Protein content of human MCF-7 breast cancer cells grown alone as spheroids (rows 1–262 of 2098)

MCF-7 is a luminal-type, oestrogen receptor-positive human breast cancer cell line. Here the cells were grown on their own as three-dimensional spheroids in low-attachment culture, collected by cell sorting and profiled by TMT-labelled shotgun proteomics. They are the reference condition in a study that co-cultured breast cancer spheroids with stem cell-derived neural cells.

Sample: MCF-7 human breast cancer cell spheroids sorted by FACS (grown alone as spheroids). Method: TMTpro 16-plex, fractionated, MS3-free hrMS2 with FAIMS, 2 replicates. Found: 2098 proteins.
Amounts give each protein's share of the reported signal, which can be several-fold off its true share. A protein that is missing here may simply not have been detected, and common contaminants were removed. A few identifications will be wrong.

Keratin, type II cytoskeletal 8 (KRT8): 23000 ppm; Keratin, type I cytoskeletal 18 (KRT18): 12000 ppm; Heat shock protein HSP 90-alpha (HSP90AA1): 11000 ppm; Neuroblast differentiation-associated protein AHNAK (AHNAK): 11000 ppm; Pyruvate kinase PKM (PKM): 10000 ppm; Plectin (PLEC): 10000 ppm; Fatty acid synthase (FASN): 9100 ppm; Keratin, type I cytoskeletal 19 (KRT19): 9100 ppm; Peptidyl-prolyl cis-trans isomerase A (PPIA): 8400 ppm; Peroxiredoxin-1 (PRDX1): 8300 ppm; Glyceraldehyde-3-phosphate dehydrogenase (GAPDH): 8100 ppm; UDP-glucose 6-dehydrogenase (UGDH): 7700 ppm; Protein disulfide-isomerase (P4HB): 7600 ppm; Heat shock cognate 71 kDa protein (HSPA8): 7400 ppm; Nucleoside diphosphate kinase B (NME2): 7200 ppm; Heat shock protein HSP 90-beta (HSP90AB1): 6900 ppm.
Clathrin heavy chain 1 (CLTC): 6700 ppm; Heat shock 70 kDa protein 1A (HSPA1A): 6600 ppm; Glutathione S-transferase Mu 3 (GSTM3): 6400 ppm; Elongation factor 2 (EEF2): 6200 ppm; Tubulin alpha-1A chain (TUBA1A): 6100 ppm; Ubiquitin-like modifier-activating enzyme 1 (UBA1): 6000 ppm; Fructose-1,6-bisphosphatase 1 (FBP1): 6000 ppm; Cofilin-1 (CFL1): 5600 ppm; Phosphoglycerate kinase 1 (PGK1): 5400 ppm; Fructose-bisphosphate aldolase A (ALDOA): 5300 ppm; Filamin-B (FLNB): 5300 ppm; Alpha-enolase (ENO1): 5300 ppm; Heat shock protein beta-1 (HSPB1): 5300 ppm; Alpha-actinin-4 (ACTN4): 4900 ppm; Endoplasmin (HSP90B1): 4700 ppm; Peptidyl-prolyl cis-trans isomerase FKBP4 (FKBP4): 4700 ppm.
Heterogeneous nuclear ribonucleoprotein K (HNRNPK): 4600 ppm; Alpha-actinin-1 (ACTN1): 4500 ppm; Glucose-6-phosphate isomerase (GPI): 4400 ppm; 60 kDa heat shock protein, mitochondrial (HSPD1): 4300 ppm; Protein disulfide-isomerase A3 (PDIA3): 4000 ppm; 14-3-3 protein epsilon (YWHAE): 4000 ppm; Heterogeneous nuclear ribonucleoproteins A2/B1 (HNRNPA2B1): 3900 ppm; Calreticulin (CALR): 3800 ppm; Transitional endoplasmic reticulum ATPase (VCP): 3800 ppm; Isocitrate dehydrogenase [NADP] cytoplasmic (IDH1): 3800 ppm; Stress-induced-phosphoprotein 1 (STIP1): 3800 ppm; Nucleolin (NCL): 3800 ppm; Glucose-6-phosphate 1-dehydrogenase (G6PD): 3800 ppm; Endoplasmic reticulum chaperone BiP (HSPA5): 3700 ppm; Actin, cytoplasmic 2 (ACTG1): 3700 ppm; Acyl-CoA-binding protein (DBI): 3600 ppm.
High mobility group protein B1 (HMGB1): 3400 ppm; NAD(P)H dehydrogenase [quinone] 1 (NQO1): 3400 ppm; Profilin-1 (PFN1): 3400 ppm; Peptidyl-prolyl cis-trans isomerase B (PPIB): 3200 ppm; Proteasome activator complex subunit 1 (PSME1): 3100 ppm; Malate dehydrogenase, mitochondrial (MDH2): 2900 ppm; Protein disulfide-isomerase A4 (PDIA4): 2900 ppm; Transketolase (TKT): 2900 ppm; Cytoplasmic dynein 1 heavy chain 1 (DYNC1H1): 2900 ppm; Elongation factor 1-gamma (EEF1G): 2900 ppm; Rab GDP dissociation inhibitor beta (GDI2): 2800 ppm; Glucosidase 2 subunit beta (PRKCSH): 2700 ppm; Neutral alpha-glucosidase AB (GANAB): 2700 ppm; Heterogeneous nuclear ribonucleoprotein M (HNRNPM): 2700 ppm; Filamin-A (FLNA): 2700 ppm; Gelsolin (GSN): 2600 ppm.
6-phosphogluconate dehydrogenase, decarboxylating (PGD): 2600 ppm; Heterogeneous nuclear ribonucleoprotein A1 (HNRNPA1): 2600 ppm; Transcription intermediary factor 1-beta (TRIM28): 2600 ppm; Spectrin alpha chain, non-erythrocytic 1 (SPTAN1): 2500 ppm; Cathepsin D (CTSD): 2500 ppm; X-ray repair cross-complementing protein 5 (XRCC5): 2500 ppm; Transaldolase (TALDO1): 2500 ppm; Stress-70 protein, mitochondrial (HSPA9): 2400 ppm; Thioredoxin (TXN): 2400 ppm; Peroxiredoxin-6 (PRDX6): 2300 ppm; Programmed cell death 6-interacting protein (PDCD6IP): 2300 ppm; Ezrin (EZR): 2300 ppm; Puromycin-sensitive aminopeptidase (NPEPPS): 2200 ppm; Elongation factor 1-alpha 2 (EEF1A2): 2200 ppm; Cullin-associated NEDD8-dissociated protein 1 (CAND1): 2200 ppm; Eukaryotic translation initiation factor 5A-1 (EIF5A): 2200 ppm.
Triosephosphate isomerase (TPI1): 2200 ppm; Probable ATP-dependent RNA helicase DDX17 (DDX17): 2200 ppm; Heterogeneous nuclear ribonucleoproteins C1/C2 (HNRNPC): 2200 ppm; Anterior gradient protein 2 homolog (AGR2): 2200 ppm; Peroxiredoxin-5, mitochondrial (PRDX5): 2200 ppm; Tubulin beta-3 chain (TUBB3): 2200 ppm; Calpain-1 catalytic subunit (CAPN1): 2200 ppm; POTE ankyrin domain family member F (POTEF): 2100 ppm; ADP-ribosylation factor 1 (ARF1): 2100 ppm; Beta-hexosaminidase subunit beta (HEXB): 2000 ppm; Heat shock 70 kDa protein 4 (HSPA4): 2000 ppm; T-complex protein 1 subunit epsilon (CCT5): 2000 ppm; Polyadenylate-binding protein 1 (PABPC1): 2000 ppm; Ubiquitin-ribosomal protein eS31 fusion protein (RPS27A): 1900 ppm; Bifunctional purine biosynthesis protein ATIC (ATIC): 1900 ppm; Serine--tRNA ligase, cytoplasmic (SARS1): 1900 ppm.
Methanethiol oxidase (SELENBP1): 1900 ppm; Heterogeneous nuclear ribonucleoprotein A3 (HNRNPA3): 1900 ppm; F-actin-capping protein subunit beta (CAPZB): 1900 ppm; Far upstream element-binding protein 1 (FUBP1): 1900 ppm; Rho GDP-dissociation inhibitor 1 (ARHGDIA): 1900 ppm; Cellular retinoic acid-binding protein 2 (CRABP2): 1900 ppm; Latexin (LXN): 1900 ppm; 10 kDa heat shock protein, mitochondrial (HSPE1): 1800 ppm; Protein S100-A11 (S100A11): 1800 ppm; Heterogeneous nuclear ribonucleoprotein L (HNRNPL): 1800 ppm; ATP synthase F(1) complex subunit alpha, mitochondrial (ATP5F1A): 1800 ppm; Endoplasmic reticulum resident protein 29 (ERP29): 1800 ppm; Ras GTPase-activating-like protein IQGAP1 (IQGAP1): 1800 ppm; Serine/arginine-rich splicing factor 1 (SRSF1): 1700 ppm; Heterogeneous nuclear ribonucleoprotein Q (SYNCRIP): 1700 ppm; Talin-1 (TLN1): 1700 ppm.
Small ribosomal subunit protein RACK1 (RACK1): 1700 ppm; Hypoxia up-regulated protein 1 (HYOU1): 1700 ppm; Adapter SH3BGRL (SH3BGRL): 1700 ppm; Hepatoma-derived growth factor (HDGF): 1600 ppm; 14-3-3 protein zeta/delta (YWHAZ): 1600 ppm; ATP synthase F(1) complex subunit beta, mitochondrial (ATP5F1B): 1600 ppm; Coatomer subunit beta' (COPB2): 1600 ppm; DNA-dependent protein kinase catalytic subunit (PRKDC): 1600 ppm; Parkinson disease protein 7 (PARK7): 1600 ppm; Proliferating cell nuclear antigen (PCNA): 1600 ppm; Bifunctional phosphoribosylaminoimidazole carboxylase/phosphoribosylaminoimidazole succinocarboxamide synthetase (PAICS): 1600 ppm; Polyadenylate-binding protein 4 (PABPC4): 1600 ppm; Tubulin beta-1 chain (TUBB1): 1600 ppm; Citrate synthase, mitochondrial (CS): 1600 ppm; Histone H2B type 2-F (H2BC18): 1500 ppm; Peroxiredoxin-2 (PRDX2): 1500 ppm.
Lupus La protein (SSB): 1500 ppm; Lactoylglutathione lyase (GLO1): 1500 ppm; Matrin-3 (MATR3): 1500 ppm; Isocitrate dehydrogenase [NADP], mitochondrial (IDH2): 1500 ppm; Na(+)/H(+) exchange regulatory cofactor NHE-RF1 (NHERF1): 1500 ppm; Major vault protein (MVP): 1400 ppm; Phosphatidylethanolamine-binding protein 1 (PEBP1): 1400 ppm; Small ribosomal subunit protein uS3 (RPS3): 1400 ppm; Protein SET (SET): 1400 ppm; Tubulin beta-2A chain (TUBB2A): 1400 ppm; Leucine-rich PPR motif-containing protein, mitochondrial (LRPPRC): 1400 ppm; Actin-related protein 2/3 complex subunit 2 (ARPC2): 1400 ppm; Eukaryotic initiation factor 4A-I (EIF4A1): 1400 ppm; Small ribosomal subunit protein uS2 (RPSA): 1400 ppm; Heterogeneous nuclear ribonucleoprotein D-like (HNRNPDL): 1400 ppm; Coatomer subunit beta (COPB1): 1400 ppm.
Hexokinase-1 (HK1): 1400 ppm; DNA damage-binding protein 1 (DDB1): 1400 ppm; T-complex protein 1 subunit theta (CCT8): 1400 ppm; Eukaryotic translation initiation factor 3 subunit B (EIF3B): 1400 ppm; Chromobox protein homolog 3 (CBX3): 1300 ppm; Serine/threonine-protein phosphatase PP1-alpha catalytic subunit (PPP1CA): 1300 ppm; Heterogeneous nuclear ribonucleoprotein R (HNRNPR): 1300 ppm; Galectin-3 (LGALS3): 1300 ppm; Elongation factor 1-alpha 1 (EEF1A1): 1300 ppm; Staphylococcal nuclease domain-containing protein 1 (SND1): 1300 ppm; Prostaglandin E synthase 3 (PTGES3): 1300 ppm; Src substrate cortactin (CTTN): 1300 ppm; Beta-enolase (ENO3): 1300 ppm; 26S proteasome non-ATPase regulatory subunit 6 (PSMD6): 1300 ppm; Rab GDP dissociation inhibitor alpha (GDI1): 1300 ppm; Protein arginine N-methyltransferase 1 (PRMT1): 1300 ppm.
Chloride intracellular channel protein 1 (CLIC1): 1300 ppm; Ubiquitin thioesterase OTUB1 (OTUB1): 1300 ppm; Spliceosome RNA helicase DDX39B (DDX39B): 1300 ppm; T-complex protein 1 subunit eta (CCT7): 1300 ppm; ATP-citrate synthase (ACLY): 1300 ppm; Calmodulin-2 (CALM2): 1300 ppm; Ubiquitin-conjugating enzyme E2 N (UBE2N): 1200 ppm; Acidic leucine-rich nuclear phosphoprotein 32 family member B (ANP32B): 1200 ppm; Glycogen phosphorylase, brain form (PYGB): 1200 ppm; Exosome complex exonuclease RRP44 (DIS3): 1200 ppm; Adenine phosphoribosyltransferase (APRT): 1200 ppm; Transgelin-2 (TAGLN2): 1200 ppm; L-lactate dehydrogenase A chain (LDHA): 1200 ppm; Actin-related protein 3 (ACTR3): 1200 ppm; Very long-chain specific acyl-CoA dehydrogenase, mitochondrial (ACADVL): 1200 ppm; Aldo-keto reductase family 1 member C2 (AKR1C2): 1200 ppm.
Phosphoglycerate mutase 1 (PGAM1): 1200 ppm; Proliferation-associated protein 2G4 (PA2G4): 1200 ppm; X-ray repair cross-complementing protein 6 (XRCC6): 1200 ppm; Hsc70-interacting protein (ST13): 1200 ppm; Sterol carrier protein 2 (SCP2): 1200 ppm; Heterogeneous nuclear ribonucleoprotein A/B (HNRNPAB): 1200 ppm; Myosin-9 (MYH9): 1200 ppm; Adenylyl cyclase-associated protein 1 (CAP1): 1200 ppm; T-complex protein 1 subunit beta (CCT2): 1200 ppm; Unconventional myosin-VI (MYO6): 1100 ppm; Nucleosome assembly protein 1-like 1 (NAP1L1): 1100 ppm; Elongation factor Tu, mitochondrial (TUFM): 1100 ppm; Cytochrome c (CYCS): 1100 ppm; Elongation factor 1-delta (EEF1D): 1100 ppm; Coronin-1B (CORO1B): 1100 ppm; Calpain small subunit 1 (CAPNS1): 1100 ppm.
Desmoplakin (DSP): 1100 ppm; Nuclear mitotic apparatus protein 1 (NUMA1): 1100 ppm; Coatomer subunit alpha (COPA): 1100 ppm; Heterogeneous nuclear ribonucleoprotein H2 (HNRNPH2): 1100 ppm; Carbonic anhydrase 2 (CA2): 1100 ppm; Spectrin beta chain, non-erythrocytic 1 (SPTBN1): 1100 ppm; Eukaryotic initiation factor 4A-II (EIF4A2): 1100 ppm; Interleukin enhancer-binding factor 2 (ILF2): 1100 ppm; AP-2 complex subunit beta (AP2B1): 1100 ppm; Adenosylhomocysteinase (AHCY): 1100 ppm; 14-3-3 protein theta (YWHAQ): 1100 ppm; Far upstream element-binding protein 2 (KHSRP): 1100 ppm; Alpha-soluble NSF attachment protein (NAPA): 1100 ppm; Eukaryotic initiation factor 4A-III (EIF4A3): 1100 ppm; Heat shock protein 105 kDa (HSPH1): 1100 ppm; Arginine--tRNA ligase, cytoplasmic (RARS1): 1000 ppm.
Fructose-1,6-bisphosphatase isozyme 2 (FBP2): 1000 ppm; Ribonuclease inhibitor (RNH1): 1000 ppm; Alanine--tRNA ligase, cytoplasmic (AARS1): 1000 ppm; Heterogeneous nuclear ribonucleoprotein F (HNRNPF): 1000 ppm; Annexin A2 (ANXA2): 1000 ppm; Proteasome subunit alpha type-3 (PSMA3): 1000 ppm; Electron transfer flavoprotein subunit alpha, mitochondrial (ETFA): 990 ppm; ATP-dependent RNA helicase A (DHX9): 990 ppm; Histone-binding protein RBBP4 (RBBP4): 980 ppm; Serine hydroxymethyltransferase, mitochondrial (SHMT2): 970 ppm; Ribonucloprotein (SNU13): 970 ppm; Activated RNA polymerase II transcriptional coactivator p15 (SUB1): 970 ppm; Inorganic pyrophosphatase (PPA1): 960 ppm; Eukaryotic translation initiation factor 3 subunit C (EIF3C): 960 ppm; Nucleoprotein TPR (TPR): 960 ppm; Dipeptidyl peptidase 3 (DPP3): 960 ppm.
Periplakin (PPL): 960 ppm; E3 ubiquitin/ISG15 ligase TRIM25 (TRIM25): 960 ppm; N-acetylglucosamine-6-sulfatase (GNS): 960 ppm; C-1-tetrahydrofolate synthase, cytoplasmic (MTHFD1): 950 ppm; Chromobox protein homolog 5 (CBX5): 950 ppm; Obg-like ATPase 1 (OLA1): 950 ppm; Heterogeneous nuclear ribonucleoprotein U (HNRNPU): 940 ppm; Epiplakin (EPPK1): 930 ppm; Tropomyosin alpha-1 chain (TPM1): 930 ppm; Protein disulfide-isomerase A6 (PDIA6): 930 ppm; GTP-binding nuclear protein Ran (RAN): 930 ppm; Calumenin (CALU): 920 ppm; 26S proteasome regulatory subunit 6A (PSMC3): 920 ppm; Large ribosomal subunit protein uL18 (RPL5): 920 ppm; Proteasome subunit alpha type-5 (PSMA5): 920 ppm; Prosaposin (PSAP): 910 ppm.
Proteasome subunit alpha type-4 (PSMA4): 910 ppm; Tropomyosin beta chain (TPM2): 910 ppm; RNA-binding protein FUS (FUS): 910 ppm; Inosine-5'-monophosphate dehydrogenase 2 (IMPDH2): 900 ppm; Thioredoxin domain-containing protein 5 (TXNDC5): 900 ppm; Large ribosomal subunit protein uL1 (RPL10A): 900 ppm; Electron transfer flavoprotein subunit beta (ETFB): 900 ppm; Interleukin enhancer-binding factor 3 (ILF3): 890 ppm; Perilipin-3 (PLIN3): 890 ppm; Filamin-C (FLNC): 890 ppm; Proteasome activator complex subunit 2 (PSME2): 890 ppm; T-complex protein 1 subunit alpha (TCP1): 890 ppm; Nucleophosmin (NPM1): 880 ppm; Splicing factor 3A subunit 1 (SF3A1): 880 ppm; Splicing factor 3B subunit 3 (SF3B3): 880 ppm; Regulator of nonsense transcripts 1 (UPF1): 880 ppm.
Small ribosomal subunit protein eS12 (RPS12): 880 ppm; Serpin H1 (SERPINH1): 870 ppm; Cytosol aminopeptidase (LAP3): 850 ppm; Hypoxanthine-guanine phosphoribosyltransferase (HPRT1): 850 ppm; Paraspeckle component 1 (PSPC1): 850 ppm; Exportin-2 (CSE1L): 850 ppm.

Simple-epithelial keratins 8 and 18 sit at the very top, and keratin 19 is in the top ten, as expected for a luminal carcinoma line. Glycolytic enzymes, chaperones and lipogenic fatty acid synthase make up much of the rest of the most abundant proteins.